# Homo sapiens SKIC2, Superkiller complex protein 2 (entries 1 to 242 of 728)

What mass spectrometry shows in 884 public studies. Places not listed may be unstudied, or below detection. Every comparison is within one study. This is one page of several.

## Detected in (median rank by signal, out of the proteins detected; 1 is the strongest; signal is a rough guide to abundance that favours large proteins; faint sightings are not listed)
- D283 Med cells — no. 620 of 9600 (1 study)
- iPSC-derived neuronal cells — no. 560 of 7600 (1 study)
- exocrine pancreas parenchyma — no. 510 of 5900 (1 study)
- NCI-H929 cells — no. 670 of 8500 (1 study)
- DKFZ-BT40 cells — no. 590 of 5600 (1 study)
- THP-1 macrophages (Homo sapiens with Vaccinia virus) — no. 690 of 7200 (1 study)
- mesangial cells — no. 680 of 6800 (1 study)
- cultured breast cell line — no. 720 of 6900 (1 study)
- JJN-3 cells — no. 800 of 8400 (1 study)
- osteoblasts — no. 740 of 7100 (1 study)
- iPSC-derived retinal pigment epithelium — no. 770 of 7600 (1 study)
- aortic smooth muscle cells — no. 650 of 5300 (1 study)
- organotypic epidermis — no. 740 of 6700 (1 study)
- DKFZ-BT66 cells — no. 690 of 5700 (1 study)
- MRC-5 cells — no. 720 of 5900 (1 study)
- TIG-3 cells — no. 760 of 6700 (1 study)
- pancreatic neuroendocrine neoplasm — no. 810 of 7000 (1 study)
- MRC-5 cells (Homo sapiens with Simian adenovirus Y25 with Severe acute respiratory syndrome coronavirus 2) — no. 760 of 5900 (1 study)
- synovial membrane — no. 850 of 7000 (1 study)
- fibroblasts (Homo sapiens with Murine respirovirus) — no. 880 of 7300 (1 study)
- lentoid bodies — no. 970 of 8700 (1 study)
- SK-MEL-28 cells — no. 1100 of 11000 (1 study)
- osteosarcoma cells — no. 890 of 7100 (1 study)
- MNT-1 cells — no. 800 of 5800 (2 studies, 690 to 920)
- retinal pigment epithelium — no. 930 of 7100 (1 study)
- giant cell tumor of bone cells — no. 980 of 7000 (1 study)
- bone marrow-derived mesenchymal stromal cells — no. 300 of 650 (1 study)
- OCI-Ly1 cells — no. 1100 of 7900 (1 study)
- pancreatic stroma — no. 930 of 5300 (1 study)
- nasal mucosa — no. 810 of 4000 (1 study)
- kidney tubulointerstitium — no. 1100 of 6800 (1 study)
- placenta barrier model — no. 1100 of 7000 (1 study)
- cervical squamous cell carcinoma cells — no. 1100 of 6300 (1 study)
- kidney tubular epithelial cells — no. 1300 of 9200 (1 study)
- blood — no. 830 of 3400 (1 study)
- cancer-associated fibroblasts — no. 1200 of 6700 (2 studies, 590 to 1800)
- 92-1 cells — no. 780 of 2900 (1 study)
- A549-hACE2 cells — no. 1200 of 6700 (1 study)
- UPMM3 cells — no. 820 of 3200 (1 study)
- A549-hACE2 cells (Homo sapiens with Severe acute respiratory syndrome coronavirus 2) — no. 1200 of 6700 (1 study)
- SNU-423 cells — no. 1200 of 6600 (1 study)
- SCC13 cells — no. 980 of 4400 (1 study)
- sperm — no. 990 of 4500 (6 studies, 360 to 2600)
- skeletal muscle fibers — no. 740 of 2400 (2 studies, 580 to 890)
- 1BR3-hTERT cells — no. 1300 of 7400 (1 study)
- synovial fibroblasts — no. 1200 of 6000 (1 study)
- bone marrow stromal stem cells — no. 930 of 3700 (1 study)
- HEK293T cells (Homo sapiens with Severe acute respiratory syndrome coronavirus 2) — no. 1100 of 5200 (1 study)
- TT cells — no. 1400 of 8100 (1 study)
- prefrontal cortex — no. 1500 of 8500 (1 study)
- cholangiocytes — no. 1400 of 7500 (1 study)
- A549 cells (Homo sapiens with Simian adenovirus Y25 with Severe acute respiratory syndrome coronavirus 2) — no. 1300 of 6400 (1 study)
- Panc 10.05 cells — no. 1200 of 5500 (1 study)
- NB1 cells — no. 1500 of 8300 (2 studies, 710 to 2200)
- bone marrow mesenchymal stem cells — no. 1200 of 5500 (2 studies, 710 to 1700)
- RC-K8 cells — no. 1400 of 7800 (1 study)
- iPSC-derived neural cells — no. 1500 of 8300 (1 study)
- UPMD2 cells — no. 910 of 3200 (1 study)
- prostate tumor orthograft (Homo sapiens with Mus musculus) — no. 900 of 3100 (1 study)
- iPSC-derived astrocytes (Homo sapiens with JC polyomavirus) — no. 1400 of 7600 (1 study)
- UPMM2 cells — no. 900 of 3000 (1 study)
- Hep3B2.1-7 cells — no. 1400 of 6600 (1 study)
- medulloblastoma — no. 1500 of 7700 (2 studies, 1300 to 1600)
- LM3 cells — no. 1200 of 5300 (1 study)
- low-grade serous ovarian cancer cells — no. 990 of 3400 (1 study)
- brain organoids (Homo sapiens with Oropouche virus) — no. 1200 of 5200 (1 study)
- HFFF2 cells — no. 1400 of 6700 (1 study)
- MEL202 R625G-DEG cells — no. 1500 of 7900 (1 study)
- A-498 cells — no. 1500 of 7400 (1 study)
- NCI-H1568 cells — no. 1500 of 7200 (1 study)
- glioblastoma cells — no. 1500 of 7200 (3 studies, 810 to 2200)
- KCNR cells — no. 1600 of 8700 (1 study)
- SW1463 cells — no. 1600 of 8600 (1 study)
- intestinal epithelial cell monolayers — no. 1300 of 5500 (1 study)
- endothelial cells — no. 1200 of 4300 (1 study)
- liver sinusoidal endothelial cells — no. 1500 of 6800 (1 study)
- esophagus — no. 1400 of 5800 (3 studies, 1100 to 2900)
- HPAC cells — no. 1400 of 6100 (1 study)
- HLE-B3 cells — no. 1200 of 4600 (1 study)
- medulloblastoma tumor — no. 1700 of 8300 (1 study)
- Ewing sarcoma xenograft tumors (Homo sapiens with Mus musculus) — no. 1400 of 5600 (1 study)
- induced neurons — no. 1500 of 6700 (4 studies, 1200 to 1700)
- hepatic stellate cells — no. 1500 of 6400 (1 study)
- HFFF-TERT fibroblasts — no. 1500 of 6900 (2 studies, 1400 to 1700)
- iPSC-derived dopaminergic neurons — no. 1700 of 8800 (1 study)
- Ewing sarcoma cells — no. 1600 of 7300 (1 study)
- bone marrow plasma cells — no. 1300 of 4900 (2 studies, 980 to 1600)
- colon organoids — no. 1400 of 5400 (2 studies, 550 to 2200)
- cultured cancer cells — no. 1800 of 8300 (1 study)
- RPE1 cells — no. 1400 of 5100 (2 studies, 1300 to 1500)
- Mast97 cells — no. 1800 of 8700 (1 study)
- COR-L24 cells — no. 1800 of 8500 (1 study)
- HFFF-TERT fibroblasts (Homo sapiens with Vaccinia virus) — no. 1600 of 6900 (2 studies, 1400 to 1900)
- U251 cells — no. 1400 of 5400 (3 studies, 1400 to 1600)
- pancreas — no. 1400 of 5400 (4 studies, 1100 to 1800)
- A549 cells (Homo sapiens with Influenza A virus) — no. 1600 of 7100 (4 studies, 1300 to 2400)
- germinal vesicle oocytes — no. 1500 of 6000 (1 study)
- TEX cells — no. 1600 of 6800 (1 study)
- HFFF-TERT fibroblasts (Homo sapiens with human cytomegalovirus) — no. 1500 of 5800 (1 study)
- HFFF-TERT fibroblasts (Homo sapiens with Human betaherpesvirus 5) — no. 1700 of 7000 (2 studies, 1100 to 2200)
- exocrine pancreas — no. 1500 of 5800 (2 studies, 1300 to 1800)
- colorectal cancer organoids — no. 1600 of 6300 (2 studies, 920 to 2300)
- iPSC-derived cardiac cells — no. 1700 of 6800 (1 study)
- MAST109 cells — no. 1900 of 8700 (1 study)
- 2-cell embryo — no. 1600 of 6100 (1 study)
- Tig120 fibroblasts — no. 1200 of 3500 (1 study)
- U1 cells (Homo sapiens with Human immunodeficiency virus 1) — no. 1600 of 6400 (1 study)
- epidermis — no. 890 of 1900 (1 study)
- alveolar type 2 epithelial cells — no. 1000 of 2600 (1 study)
- MDA-MB-231-LM2 cells — no. 1500 of 5600 (1 study)
- heart left ventricle — no. 1500 of 5500 (1 study)
- cancer cell lines — no. 1700 of 6900 (2 studies, 1100 to 2400)
- GSC456 glioblastoma stem cells — no. 1700 of 7000 (1 study)
- pancreatic islets — no. 1400 of 4700 (3 studies, 1200 to 2700)
- enteroids — no. 1700 of 6300 (1 study)
- A549 cells (Homo sapiens with Influenza B virus) — no. 1500 of 5300 (1 study)
- SW1990 cells — no. 1800 of 7000 (1 study)
- A673 cells — no. 1600 of 5900 (2 studies, 1500 to 1800)
- MDA-MB-468 cells — no. 1700 of 6200 (4 studies, 1000 to 3000)
- MCF7 and T47D cells — no. 1800 of 7400 (1 study)
- peripheral blood mononuclear cells — no. 1700 of 6100 (4 studies, 1200 to 3000)
- melanoma — no. 1800 of 7300 (3 studies, 950 to 2800)
- mammary xenograft tumor (Homo sapiens with Mus musculus) — no. 1900 of 8100 (1 study)
- SKOV3-IP1 cells — no. 1700 of 6300 (1 study)
- SNU-387 cells — no. 1700 of 6300 (2 studies, 920 to 2500)
- mesenchymal stem cells — no. 1700 of 6300 (3 studies, 1600 to 2100)
- WM239A cells — no. 1800 of 7200 (1 study)
- kidney cortex — no. 1700 of 6200 (1 study)
- hTERT RPE-1 cells — no. 1800 of 7100 (3 studies, 1100 to 3000)
- BT-549 cells — no. 1800 of 7000 (3 studies, 980 to 3000)
- myoblasts (Homo sapiens with Zika virus) — no. 1300 of 3300 (1 study)
- Flp-In T-REx 293 cells — no. 2000 of 8300 (1 study)
- OMM2.5 cells — no. 1300 of 3400 (1 study)
- entorhinal cortex — no. 1500 of 4800 (1 study)
- CD4+CCR6+ T cells — no. 1600 of 5000 (1 study)
- patient-derived tumoroids — no. 1800 of 6600 (1 study)
- iPSC-derived microglia — no. 1800 of 6700 (2 studies, 1300 to 2300)
- dermal microvascular endothelial cells — no. 1800 of 6700 (2 studies, 780 to 2900)
- blood outgrowth endothelial cells — no. 2000 of 8300 (1 study)
- HEK293 cells — no. 1700 of 6100 (39 studies, middle half 1400 to 2600)
- white matter — no. 1600 of 5200 (2 studies, 1200 to 2100)
- myoblasts — no. 1300 of 3400 (1 study)
- JeKo-1 cells — no. 1700 of 5500 (1 study)
- T24 cells — no. 1800 of 6100 (2 studies, 630 to 2900)
- motor cortex — no. 1200 of 3000 (1 study)
- KBM-7 cells — no. 2000 of 7500 (1 study)
- tumor — no. 1800 of 6200 (1 study)
- HEK293 Flp-In cells — no. 2100 of 8400 (1 study)
- skeletal muscle myotubes — no. 1300 of 3400 (2 studies, 750 to 1900)
- pericytes — no. 1800 of 6500 (1 study)
- bladder cancer cell lines — no. 1600 of 4900 (1 study)
- CA1 region of hippocampus — no. 1700 of 5300 (1 study)
- aortic endothelial cells — no. 2100 of 8600 (1 study)
- VCaP cells — no. 1800 of 6300 (2 studies, 1300 to 2300)
- colon mucosa — no. 1600 of 4900 (1 study)
- NCI-H292 cells — no. 1800 of 6000 (1 study)
- brain — no. 1800 of 5700 (2 studies, 1700 to 1800)
- AML cells — no. 1800 of 6000 (3 studies, 1400 to 3500)
- SW480 and SW620 cells — no. 1400 of 3700 (1 study)
- ARPE-19 cells — no. 1900 of 6600 (2 studies, 1800 to 2000)
- cultured adipocytes — no. 1800 of 6000 (1 study)
- kidney tubules — no. 1600 of 5000 (1 study)
- CD34+ hematopoietic stem/progenitor cells — no. 2000 of 7000 (1 study)
- Flp-In 293 cells — no. 2100 of 7700 (1 study)
- tumor pericytes — no. 1800 of 5600 (1 study)
- skin organoid epidermis — no. 2000 of 7100 (1 study)
- PSN1 cells — no. 2200 of 8900 (1 study)
- GAMG cells — no. 1900 of 6600 (1 study)
- bronchial epithelial cells (Homo sapiens with Severe acute respiratory syndrome coronavirus 2) — no. 1700 of 5400 (1 study)
- dermal fibroblasts — no. 1800 of 5800 (7 studies, 1400 to 3700)
- IMR-32 cells — no. 1300 of 3200 (1 study)
- H441 cells — no. 2100 of 7700 (2 studies, 1300 to 2900)
- cardiac endothelial cells — no. 2200 of 8400 (1 study)
- fibroblasts (Homo sapiens with Human betaherpesvirus 5) — no. 2000 of 6900 (1 study)
- myospheres — no. 1200 of 2500 (1 study)
- naive T cells — no. 1800 of 5400 (1 study)
- liver endothelial cells — no. 2200 of 8400 (1 study)
- prostate cancer organoids — no. 2000 of 7100 (1 study)
- RPMI-8226 cells — no. 1900 of 6200 (2 studies, 1700 to 2100)
- hepatic progenitor cells — no. 1400 of 3400 (1 study)
- embryonic stem cells — no. 2100 of 7200 (5 studies, 1500 to 2800)
- pancreatic stellate cells — no. 1600 of 4200 (1 study)
- kidney — no. 1600 of 4200 (4 studies, 1000 to 1900)
- MD55A3 cells — no. 2100 of 7700 (1 study)
- kidney endothelial cells — no. 2200 of 8500 (1 study)
- bronchial epithelial cells — no. 1800 of 5500 (1 study)
- fibroblasts — no. 2000 of 6800 (5 studies, 820 to 3800)
- bronchial epithelial cells (Homo sapiens with Severe acute respiratory syndrome-related coronavirus) — no. 1800 of 5400 (1 study)
- Merkel cell carcinoma xenograft tumor (Homo sapiens with Mus musculus) — no. 2500 of 11000 (1 study)
- RERF-LC-KJ cells — no. 1400 of 3300 (1 study)
- endothelial colony forming cells — no. 2200 of 8300 (1 study)
- K029A cells — no. 2000 of 6600 (1 study)
- colon goblet cells — no. 2000 of 6800 (1 study)
- ML-2 cells — no. 1900 of 5800 (1 study)
- brain endothelial cells — no. 2300 of 8500 (1 study)
- memory T cells — no. 1800 of 5500 (1 study)
- HCCLM3 cells — no. 1900 of 5800 (1 study)
- adipocytes — no. 1500 of 3700 (2 studies, 1100 to 2000)
- lung endothelial cells — no. 2300 of 8500 (1 study)
- ME-1 cells — no. 1900 of 5800 (1 study)
- glioma stem cells — no. 2100 of 7000 (3 studies, 1800 to 2100)
- B cells — no. 1700 of 4900 (2 studies, 1600 to 1900)
- HaCaT cells (Homo sapiens with Human alphaherpesvirus 1) — no. 1900 of 5800 (1 study)
- valve interstitial cells — no. 2200 of 7600 (1 study)
- renal proximal tubular epithelial cells — no. 2200 of 7500 (1 study)
- pancreatic tumor — no. 2300 of 8200 (2 studies, 2000 to 2600)
- LS1034 cells — no. 2300 of 7900 (1 study)
- T-ALL cells — no. 2200 of 7500 (1 study)
- H1299 cells — no. 2200 of 7300 (3 studies, 1800 to 3200)
- H4 cells — no. 1800 of 5100 (1 study)
- OVCAR-8 cells — no. 2000 of 6300 (2 studies, 1500 to 2600)
- SK-OV-3 cells — no. 1800 of 4800 (3 studies, 1500 to 2800)
- breast — no. 2100 of 6600 (2 studies, 1600 to 2600)
- trophectoderm stem cells — no. 1400 of 3000 (1 study)
- iPSC-derived myoblasts — no. 1900 of 5700 (1 study)
- PC-3 cells — no. 2000 of 5800 (8 studies, middle half 1700 to 2700)
- HaCaT cells — no. 2300 of 7700 (2 studies, 1900 to 2700)
- iPSC-derived cardiomyocytes — no. 2000 of 6100 (6 studies, 1600 to 3100)
- AsPC-1 cells — no. 1900 of 5300 (2 studies, 1300 to 2500)
- CHP-212 cells — no. 1100 of 1900 (1 study)
- renal proximal tubular epithelial cells (Homo sapiens with BK polyomavirus) — no. 2300 of 7500 (1 study)
- induced pluripotent stem cells — no. 2300 of 7500 (16 studies, middle half 1700 to 2700)
- HMy2.C1R cells — no. 2300 of 7700 (1 study)
- PNT1A cells — no. 1900 of 5300 (1 study)
- lung microvascular endothelial cells — no. 1800 of 4600 (1 study)
- T-REx-293 cells — no. 2200 of 7100 (2 studies, 1800 to 2600)
- EGI-1 cells — no. 2000 of 5800 (1 study)
- HFF-1 cells (Homo sapiens with Human betaherpesvirus 5) — no. 1900 of 5100 (1 study)
- SH-SY5Y cells — no. 2300 of 7500 (12 studies, middle half 1800 to 2800)
- HepAD38 cells — no. 1700 of 4400 (1 study)
- umbilical vein endothelial cells — no. 2000 of 5900 (3 studies, 1300 to 3300)
- skin fibroblasts — no. 1700 of 4300 (8 studies, middle half 1400 to 2200)
- bone marrow mesenchymal stromal cells — no. 1800 of 4800 (2 studies, 1200 to 2500)
- cartilage chondrocytes — no. 1500 of 3100 (1 study)
- pleura — no. 2000 of 5500 (1 study)
- Calu-3 cells (Homo sapiens with Severe acute respiratory syndrome coronavirus 2) — no. 2300 of 7400 (4 studies, 630 to 2900)
- U2OS cells — no. 2200 of 6500 (14 studies, middle half 1600 to 3000)
- jejunal enteroids — no. 2200 of 6700 (1 study)
- SK-MEL-2 cells — no. 2200 of 6600 (1 study)
- lymphoma cell lines — no. 2600 of 9100 (1 study)
- cerebral organoids — no. 2000 of 5400 (5 studies, 1200 to 2700)
- QBI-293 cells — no. 2300 of 7000 (1 study)